Nr3c1 (Glucocorticoid receptor) in Rattus norvegicus

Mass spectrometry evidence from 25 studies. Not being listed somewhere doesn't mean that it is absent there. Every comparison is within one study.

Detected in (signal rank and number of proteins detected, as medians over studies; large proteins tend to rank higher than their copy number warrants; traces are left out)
- NR8383 cells  #1100 of 3700 (2 studies, 830 to 1300)
- INS-1 832/13 cells  #1400 of 3200 (1 study)
- PC12 cells  #1500 of 3900 (1 study)
- atrial cardiomyocytes  #1900 of 4400 (1 study)
- spleen  #1700 of 2600 (1 study)
- cardiomyocytes  #2700 of 5500 (1 study)
- liver  #2300 of 3500 (3 studies, 1700 to 2800)
- astrocytes  #2300 of 3700 (1 study)
- thymus  #2400 of 3800 (1 study)
- INS-1E cells  #4000 of 10000 (1 study)
- lung  #2900 of 5100 (3 studies, 1700 to 3000)
- INS-1 cells  #3100 of 5000 (1 study)
- spinal cord  #3700 of 7100 (1 study)
- cerebellum molecular layer  #3200 of 5100 (1 study)
- glomerulus  #3700 of 6200 (1 study)
- neurointermediate lobe of pituitary  #4000 of 7400 (2 studies, 3800 to 4300)
- kidney  #4300 of 7300 (3 studies, 1900 to 4400)
- cultured neuronal cells  #4100 of 6300 (1 study)
- left atrium  #3900 of 5600 (1 study)
- right atrium  #3900 of 5700 (1 study)

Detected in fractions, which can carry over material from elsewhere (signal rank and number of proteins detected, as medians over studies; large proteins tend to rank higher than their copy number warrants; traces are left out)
- liver, microsomes  #1300 of 5400 (1 study)
- INS-1E cells, cytoplasm  #1900 of 6800 (1 study)

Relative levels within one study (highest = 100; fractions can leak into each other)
- fractions of INS-1E cells: cytoplasm 100, whole 34, membranes 8, nucleus 4

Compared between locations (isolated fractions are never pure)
- cytoplasm vs total lysate — Rattus norvegicus INS-1E cells — 2.2-fold higher (n=3)
- membrane fraction vs total lysate — Rattus norvegicus INS-1E cells — 4.8-fold lower (n=3)
- nucleus vs total lysate — Rattus norvegicus INS-1E cells — 8.8-fold lower (n=3)

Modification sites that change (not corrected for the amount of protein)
- S527 phosphorylation (P06536): DNP vs untreated — differentiated rat L6 myotubes — 5.9-fold lower (n=4)
- S527 phosphorylation (P06536): aripiprazole vs untreated — differentiated rat L6 myotubes — 3-fold lower (n=4)